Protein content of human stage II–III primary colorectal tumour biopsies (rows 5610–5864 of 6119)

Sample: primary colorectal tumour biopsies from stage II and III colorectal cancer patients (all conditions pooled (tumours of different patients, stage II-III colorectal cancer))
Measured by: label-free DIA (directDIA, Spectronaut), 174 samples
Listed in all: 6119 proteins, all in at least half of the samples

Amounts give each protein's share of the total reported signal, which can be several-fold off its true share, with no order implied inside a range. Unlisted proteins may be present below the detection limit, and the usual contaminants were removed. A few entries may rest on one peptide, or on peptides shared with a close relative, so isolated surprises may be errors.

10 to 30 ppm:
{"symbol": "AAMDC", "description": "Mth938 domain-containing protein"}
{"symbol": "ABI3BP", "description": "Target of Nesh-SH3"}
{"symbol": "ACYP2", "description": "Acylphosphatase-2"}
{"symbol": "AFG2A", "description": "ATPase family gene 2 protein homolog A"}
{"symbol": "AGTPBP1", "description": "Cytosolic carboxypeptidase 1"}
{"symbol": "AKR1C1", "description": "Aldo-keto reductase family 1 member C1"}
{"symbol": "ALG9", "description": "Alpha-1,2-mannosyltransferase ALG9"}
{"symbol": "ALPL", "description": "Alkaline phosphatase, tissue-nonspecific isozyme"}
{"symbol": "AMT", "description": "Aminomethyltransferase, mitochondrial"}
{"symbol": "ANKRD13A", "description": "Ankyrin repeat domain-containing protein 13A"}
{"symbol": "AP1S2", "description": "AP-1 complex subunit sigma-2"}
{"symbol": "AP4E1", "description": "AP-4 complex subunit epsilon-1"}
{"symbol": "AP5Z1", "description": "AP-5 complex subunit zeta-1"}
{"symbol": "ARAF", "description": "Serine/threonine-protein kinase A-Raf"}
{"symbol": "ARHGAP30", "description": "Rho GTPase-activating protein 30"}
{"symbol": "ARHGEF18", "description": "Rho guanine nucleotide exchange factor 18"}
{"symbol": "ATOX1", "description": "Copper transport protein ATOX1"}
{"symbol": "ATP7A", "description": "Copper-transporting ATPase 1"}
{"symbol": "AVIL", "description": "Advillin"}
{"symbol": "B4GALT7", "description": "Beta-1,4-galactosyltransferase 7"}
{"symbol": "B4GAT1", "description": "Beta-1,4-glucuronyltransferase 1"}
{"symbol": "BCAP29", "description": "B-cell receptor-associated protein 29"}
{"symbol": "BTN2A1", "description": "Butyrophilin subfamily 2 member A1"}
{"symbol": "C19orf25", "description": "UPF0449 protein C19orf25"}
{"symbol": "C8orf33", "description": "UPF0488 protein C8orf33"}
{"symbol": "CA4", "description": "Carbonic anhydrase 4"}
{"symbol": "CA9", "description": "Carbonic anhydrase 9"}
{"symbol": "CAP2", "description": "Adenylyl cyclase-associated protein 2"}
{"symbol": "CASC3", "description": "Protein CASC3"}
{"symbol": "CCNH", "description": "Cyclin-H"}
{"symbol": "CD163", "description": "Scavenger receptor cysteine-rich type 1 protein M130"}
{"symbol": "CD38", "description": "ADP-ribosyl cyclase/cyclic ADP-ribose hydrolase 1"}
{"symbol": "CD48", "description": "CD48 antigen"}
{"symbol": "CD93", "description": "Complement component C1q receptor"}
{"symbol": "CDK8/CDK19", "description": "Cyclin-dependent kinase 8"}
{"symbol": "CEACAM7", "description": "Cell adhesion molecule CEACAM7"}
{"symbol": "CEP131", "description": "Centrosomal protein of 131 kDa"}
{"symbol": "CEP43", "description": "Centrosomal protein 43"}
{"symbol": "CES3", "description": "Carboxylesterase 3"}
{"symbol": "CHAF1A", "description": "Chromatin assembly factor 1 subunit A"}
{"symbol": "CHEK2", "description": "Serine/threonine-protein kinase Chk2"}
{"symbol": "CHPF", "description": "Chondroitin sulfate synthase 2"}
{"symbol": "CLCC1", "description": "Chloride channel CLIC-like protein 1"}
{"symbol": "CLN5", "description": "Bis(monoacylglycero)phosphate synthase CLN5"}
{"symbol": "CNOT11", "description": "CCR4-NOT transcription complex subunit 11"}
{"symbol": "CNOT2", "description": "CCR4-NOT transcription complex subunit 2"}
{"symbol": "CNOT3", "description": "CCR4-NOT transcription complex subunit 3"}
{"symbol": "COL8A2", "description": "Collagen alpha-2(VIII) chain"}
{"symbol": "COMMD2", "description": "COMM domain-containing protein 2"}
{"symbol": "CWC25", "description": "Pre-mRNA-splicing factor CWC25 homolog"}
{"symbol": "DCAF5", "description": "DDB1- and CUL4-associated factor 5"}
{"symbol": "DDC", "description": "Aromatic-L-amino-acid decarboxylase"}
{"symbol": "DENND10P1/DENND10", "description": "Putative DENN domain-containing protein 10 B"}
{"symbol": "DENND2D", "description": "DENN domain-containing protein 2D"}
{"symbol": "DGUOK", "description": "Deoxyguanosine kinase, mitochondrial"}
{"symbol": "DHFR", "description": "Dihydrofolate reductase"}
{"symbol": "DHX40", "description": "Probable ATP-dependent RNA helicase DHX40"}
{"symbol": "DMTN", "description": "Dematin"}
{"symbol": "DNAJB2", "description": "DnaJ homolog subfamily B member 2"}
{"symbol": "DNAJC21", "description": "DnaJ homolog subfamily C member 21"}
{"symbol": "DOLPP1", "description": "Dolichyldiphosphatase 1"}
{"symbol": "DPH2", "description": "2-(3-amino-3-carboxypropyl)histidine synthase subunit 2"}
{"symbol": "DPH6", "description": "Diphthine--ammonia ligase"}
{"symbol": "DUS3L", "description": "tRNA-dihydrouridine(47) synthase [NAD(P)(+)]-like"}
{"symbol": "DYNLT3", "description": "Dynein light chain Tctex-type 3"}
{"symbol": "EBAG9", "description": "Receptor-binding cancer antigen expressed on SiSo cells"}
{"symbol": "EHMT1", "description": "Histone-lysine N-methyltransferase EHMT1"}
{"symbol": "EIF2AK4", "description": "eIF-2-alpha kinase GCN2"}
{"symbol": "ERGIC2", "description": "Endoplasmic reticulum-Golgi intermediate compartment protein 2"}
{"symbol": "F5", "description": "Coagulation factor V"}
{"symbol": "FAAH", "description": "Fatty-acid amide hydrolase 1"}
{"symbol": "FABP4", "description": "Fatty acid-binding protein, adipocyte"}
{"symbol": "FAM107B", "description": "Protein FAM107B"}
{"symbol": "FAM120B", "description": "Constitutive coactivator of peroxisome proliferator-activated receptor gamma"}
{"symbol": "FAM234A", "description": "Protein FAM234A"}
{"symbol": "FAR2", "description": "Fatty acyl-CoA reductase 2"}
{"symbol": "FBXO45", "description": "F-box/SPRY domain-containing protein 1"}
{"symbol": "FHIT", "description": "Bis(5'-adenosyl)-triphosphatase"}
{"symbol": "FHL3", "description": "Four and a half LIM domains protein 3"}
{"symbol": "FIG4", "description": "Polyphosphoinositide phosphatase"}
{"symbol": "FLT1", "description": "Vascular endothelial growth factor receptor 1"}
{"symbol": "FYB1", "description": "FYN-binding protein 1"}
{"symbol": "GALNS", "description": "N-acetylgalactosamine-6-sulfatase"}
{"symbol": "GASK1B", "description": "Golgi-associated kinase 1B"}
{"symbol": "GEMIN6", "description": "Gem-associated protein 6"}
{"symbol": "GEMIN8", "description": "Gem-associated protein 8"}
{"symbol": "GIMAP7", "description": "GTPase IMAP family member 7"}
{"symbol": "GNAI1", "description": "Guanine nucleotide-binding protein G(i) subunit alpha-1"}
{"symbol": "GOSR1", "description": "Golgi SNAP receptor complex member 1"}
{"symbol": "GPAT4", "description": "Glycerol-3-phosphate acyltransferase 4"}
{"symbol": "GPT", "description": "Alanine aminotransferase 1"}
{"symbol": "GRAMD2B", "description": "GRAM domain-containing protein 2B"}
{"symbol": "GRHL2", "description": "Grainyhead-like protein 2 homolog"}
{"symbol": "GSTCD", "description": "Glutathione S-transferase C-terminal domain-containing protein"}
{"symbol": "GTF2E1", "description": "General transcription factor IIE subunit 1"}
{"symbol": "GTF2H4", "description": "General transcription factor IIH subunit 4"}
{"symbol": "GTF3C2", "description": "General transcription factor 3C polypeptide 2"}
{"symbol": "HAUS6", "description": "HAUS augmin-like complex subunit 6"}
{"symbol": "HERC2", "description": "E3 ubiquitin-protein ligase HERC2"}
{"symbol": "HLA-DQA1", "description": "HLA class II histocompatibility antigen, DQ alpha 1 chain"}
{"symbol": "HLTF", "description": "Helicase-like transcription factor"}
{"symbol": "HMCES", "description": "Abasic site processing protein HMCES"}
{"symbol": "HSD11B1", "description": "11-beta-hydroxysteroid dehydrogenase 1"}
{"symbol": "HSF1", "description": "Heat shock factor protein 1"}
{"symbol": "HVCN1", "description": "Voltage-gated hydrogen channel 1"}
{"symbol": "IGF2BP3", "description": "Insulin-like growth factor 2 mRNA-binding protein 3"}
{"symbol": "IGKV2-40/IGKV2D-40", "description": "Immunoglobulin kappa variable 2-40"}
{"symbol": "ING1", "description": "Inhibitor of growth protein 1"}
{"symbol": "INPP4A", "description": "Inositol polyphosphate-4-phosphatase type I A"}
{"symbol": "INTS10", "description": "Integrator complex subunit 10"}
{"symbol": "ITGA11", "description": "Integrin alpha-11"}
{"symbol": "ITGA7", "description": "Integrin alpha-7"}
{"symbol": "KANK1", "description": "KN motif and ankyrin repeat domain-containing protein 1"}
{"symbol": "KIAA1671", "description": "Uncharacterized protein KIAA1671"}
{"symbol": "KIDINS220", "description": "Kinase D-interacting substrate of 220 kDa"}
{"symbol": "KIF3B", "description": "Kinesin-like protein KIF3B"}
{"symbol": "KIFBP", "description": "KIF-binding protein"}
{"symbol": "KPNA1", "description": "Importin subunit alpha-5"}
{"symbol": "KYNU", "description": "Kynureninase"}
{"symbol": "LDHD", "description": "Probable D-lactate dehydrogenase, mitochondrial"}
{"symbol": "LIG4", "description": "DNA ligase 4"}
{"symbol": "LMF1", "description": "Lipase maturation factor 1"}
{"symbol": "LOXL1", "description": "Lysyl oxidase homolog 1"}
{"symbol": "LPAR2", "description": "Lysophosphatidic acid receptor 2"}
{"symbol": "LRRC8D", "description": "Volume-regulated anion channel subunit LRRC8D"}
{"symbol": "MAP4K5", "description": "Mitogen-activated protein kinase kinase kinase kinase 5"}
{"symbol": "MAPKAPK2", "description": "MAP kinase-activated protein kinase 2"}
{"symbol": "MCTP2", "description": "Multiple C2 and transmembrane domain-containing protein 2"}
{"symbol": "MED27", "description": "Mediator of RNA polymerase II transcription subunit 27"}
{"symbol": "MELTF", "description": "Melanotransferrin"}
{"symbol": "MIER1", "description": "Mesoderm induction early response protein 1"}
{"symbol": "MLLT1", "description": "Protein ENL"}
{"symbol": "MLX", "description": "Max-like protein X"}
{"symbol": "MOB3A", "description": "MOB kinase activator 3A"}
{"symbol": "MPHOSPH10", "description": "U3 small nucleolar ribonucleoprotein protein MPP10"}
{"symbol": "MRGBP", "description": "MRG/MORF4L-binding protein"}
{"symbol": "MRPS18B", "description": "Small ribosomal subunit protein mS40"}
{"symbol": "MST1R", "description": "Macrophage-stimulating protein receptor"}
{"symbol": "MT-ND5", "description": "NADH-ubiquinone oxidoreductase chain 5"}
{"symbol": "MTTP", "description": "Microsomal triglyceride transfer protein large subunit"}
{"symbol": "MTUS1", "description": "Microtubule-associated tumor suppressor 1"}
{"symbol": "MUC17", "description": "Mucin-17"}
{"symbol": "MYO10", "description": "Unconventional myosin-X"}
{"symbol": "MZT1", "description": "Mitotic-spindle organizing protein 1"}
{"symbol": "NAT1", "description": "Arylamine N-acetyltransferase 1"}
{"symbol": "NCDN", "description": "Neurochondrin"}
{"symbol": "NEK3", "description": "Serine/threonine-protein kinase Nek3"}
{"symbol": "NHSL3", "description": "NHS-like protein 3"}
{"symbol": "NPL", "description": "N-acetylneuraminate lyase"}
{"symbol": "NSMCE3", "description": "Non-structural maintenance of chromosomes element 3 homolog"}
{"symbol": "NUCKS1", "description": "Nuclear ubiquitous casein and cyclin-dependent kinase substrate 1"}
{"symbol": "NUDT9", "description": "ADP-ribose pyrophosphatase, mitochondrial"}
{"symbol": "OLFML1", "description": "Olfactomedin-like protein 1"}
{"symbol": "OTUD7B", "description": "OTU domain-containing protein 7B"}
{"symbol": "P2RX4", "description": "P2X purinoceptor 4"}
{"symbol": "PALD1", "description": "Paladin"}
{"symbol": "PCSK9", "description": "Proprotein convertase subtilisin/kexin type 9"}
{"symbol": "PEX19", "description": "Peroxisomal biogenesis factor 19"}
{"symbol": "PF4", "description": "Platelet factor 4"}
{"symbol": "PIK3AP1", "description": "Phosphoinositide 3-kinase adapter protein 1"}
{"symbol": "PLAUR", "description": "Urokinase plasminogen activator surface receptor"}
{"symbol": "PLCD3", "description": "1-phosphatidylinositol 4,5-bisphosphate phosphodiesterase delta-3"}
{"symbol": "PLCH1", "description": "1-phosphatidylinositol 4,5-bisphosphate phosphodiesterase eta-1"}
{"symbol": "PLEK2", "description": "Pleckstrin-2"}
{"symbol": "PLXNA1", "description": "Plexin-A1"}
{"symbol": "PLXNB1", "description": "Plexin-B1"}
{"symbol": "POLG", "description": "DNA polymerase subunit gamma-1"}
{"symbol": "PPBP", "description": "Platelet basic protein"}
{"symbol": "PPHLN1", "description": "Periphilin-1"}
{"symbol": "PPM1H", "description": "Protein phosphatase 1H"}
{"symbol": "PRIM1", "description": "DNA primase small subunit"}
{"symbol": "PTGDS", "description": "Prostaglandin-H2 D-isomerase"}
{"symbol": "PTGIS", "description": "Prostacyclin synthase"}
{"symbol": "RABEP1", "description": "Rab GTPase-binding effector protein 1"}
{"symbol": "RABGEF1", "description": "Rab5 GDP/GTP exchange factor"}
{"symbol": "RANBP10", "description": "Ran-binding protein 10"}
{"symbol": "RANBP6", "description": "Ran-binding protein 6"}
{"symbol": "RAP2A", "description": "Ras-related protein Rap-2a"}
{"symbol": "RASA2", "description": "Ras GTPase-activating protein 2"}
{"symbol": "RASAL3", "description": "RAS protein activator like-3"}
{"symbol": "RBBP8NL", "description": "RBBP8 N-terminal-like protein"}
{"symbol": "RBCK1", "description": "RanBP-type and C3HC4-type zinc finger-containing protein 1"}
{"symbol": "RCC1L", "description": "RCC1-like G exchanging factor-like protein"}
{"symbol": "RECK", "description": "Reversion-inducing cysteine-rich protein with Kazal motifs"}
{"symbol": "REEP6", "description": "Receptor expression-enhancing protein 6"}
{"symbol": "RGS19", "description": "Regulator of G-protein signaling 19"}
{"symbol": "RHBDD1", "description": "Rhomboid-related protein 4"}
{"symbol": "RICTOR", "description": "Rapamycin-insensitive companion of mTOR"}
{"symbol": "RPP40", "description": "Ribonuclease P protein subunit p40"}
{"symbol": "RPS19BP1", "description": "Active regulator of SIRT1"}
{"symbol": "RSF1", "description": "Remodeling and spacing factor 1"}
{"symbol": "S100B", "description": "Protein S100-B"}
{"symbol": "SDC4", "description": "Syndecan-4"}
{"symbol": "SDHC", "description": "Succinate dehydrogenase cytochrome b560 subunit, mitochondrial"}
{"symbol": "SELENOH", "description": "Selenoprotein H"}
{"symbol": "SELENOM", "description": "Selenoprotein M"}
{"symbol": "SETMAR", "description": "Histone-lysine N-methyltransferase SETMAR"}
{"symbol": "SH3PXD2A", "description": "SH3 and PX domain-containing protein 2A"}
{"symbol": "SIPA1", "description": "Signal-induced proliferation-associated protein 1"}
{"symbol": "SLC16A1", "description": "Monocarboxylate transporter 1"}
{"symbol": "SLC9A1", "description": "Sodium/hydrogen exchanger 1"}
{"symbol": "SMARCAL1", "description": "SWI/SNF-related matrix-associated actin-dependent regulator of chromatin subfamily A-like protein 1"}
{"symbol": "SMC5", "description": "Structural maintenance of chromosomes protein 5"}
{"symbol": "SNIP1", "description": "Smad nuclear-interacting protein 1"}
{"symbol": "SPECC1", "description": "Cytospin-B"}
{"symbol": "SRCAP", "description": "Helicase SRCAP"}
{"symbol": "STEAP2", "description": "Metalloreductase STEAP2"}
{"symbol": "STIM1", "description": "Stromal interaction molecule 1"}
{"symbol": "SULF1", "description": "Extracellular sulfatase Sulf-1"}
{"symbol": "SYVN1", "description": "E3 ubiquitin-protein ligase synoviolin"}
{"symbol": "TACSTD2", "description": "Tumor-associated calcium signal transducer 2"}
{"symbol": "TAF10", "description": "Transcription initiation factor TFIID subunit 10"}
{"symbol": "TAF3", "description": "Transcription initiation factor TFIID subunit 3"}
{"symbol": "TAMM41", "description": "Phosphatidate cytidylyltransferase, mitochondrial"}
{"symbol": "TAOK1", "description": "Serine/threonine-protein kinase TAO1"}
{"symbol": "TBC1D22A", "description": "TBC1 domain family member 22A"}
{"symbol": "TCEA3", "description": "Transcription elongation factor A protein 3"}
{"symbol": "TDRKH", "description": "Tudor and KH domain-containing protein"}
{"symbol": "THAP11", "description": "THAP domain-containing protein 11"}
{"symbol": "TLK1", "description": "Serine/threonine-protein kinase tousled-like 1"}
{"symbol": "TMCO6", "description": "Transmembrane and coiled-coil domain-containing protein 6"}
{"symbol": "TMEM231", "description": "Transmembrane protein 231"}
{"symbol": "TMEM62", "description": "Transmembrane protein 62"}
{"symbol": "TMEM70", "description": "Transmembrane protein 70, mitochondrial"}
{"symbol": "TMEM87B", "description": "Transmembrane protein 87B"}
{"symbol": "TMPRSS4", "description": "Transmembrane protease serine 4"}
{"symbol": "TRAPPC8", "description": "Trafficking protein particle complex subunit 8"}
{"symbol": "TRIM24", "description": "Transcription intermediary factor 1-alpha"}
{"symbol": "TRIM72", "description": "Tripartite motif-containing protein 72"}
{"symbol": "TRIP6", "description": "Thyroid receptor-interacting protein 6"}
{"symbol": "TTI1", "description": "TELO2-interacting protein 1 homolog"}
{"symbol": "TTYH3", "description": "Protein tweety homolog 3"}
{"symbol": "TUBGCP6", "description": "Gamma-tubulin complex component 6"}
{"symbol": "UBP1", "description": "Upstream-binding protein 1"}
{"symbol": "UBR3", "description": "E3 ubiquitin-protein ligase UBR3"}
{"symbol": "UBXN6", "description": "UBX domain-containing protein 6"}
{"symbol": "UTP23", "description": "rRNA-processing protein UTP23 homolog"}
{"symbol": "VAMP4", "description": "Vesicle-associated membrane protein 4"}
{"symbol": "VAMP5", "description": "Vesicle-associated membrane protein 5"}
{"symbol": "VNN1", "description": "Pantetheinase"}
{"symbol": "VTI1A", "description": "Vesicle transport through interaction with t-SNAREs homolog 1A"}
{"symbol": "WNK2", "description": "Serine/threonine-protein kinase WNK2"}
{"symbol": "XXYLT1", "description": "Xyloside xylosyltransferase 1"}
{"symbol": "YIPF3", "description": "Protein YIPF3"}
{"symbol": "YIPF6", "description": "Protein YIPF6"}
{"symbol": "ZAP70", "description": "Tyrosine-protein kinase ZAP-70"}
{"symbol": "ZBED1", "description": "E3 SUMO-protein ligase ZBED1"}
{"symbol": "ZBTB7A", "description": "Zinc finger and BTB domain-containing protein 7A"}
{"symbol": "ZC3HC1", "description": "Zinc finger C3HC-type protein 1"}
{"symbol": "ZCRB1", "description": "Zinc finger CCHC-type and RNA-binding motif-containing protein 1"}
{"symbol": "ZDHHC21", "description": "Palmitoyltransferase ZDHHC21"}
{"symbol": "ZKSCAN1", "description": "Zinc finger protein with KRAB and SCAN domains 1"}
{"symbol": "ZNF428", "description": "Zinc finger protein 428"}
{"symbol": "ZNF598", "description": "E3 ubiquitin-protein ligase ZNF598"}
{"symbol": "ZNRF2", "description": "E3 ubiquitin-protein ligase ZNRF2"}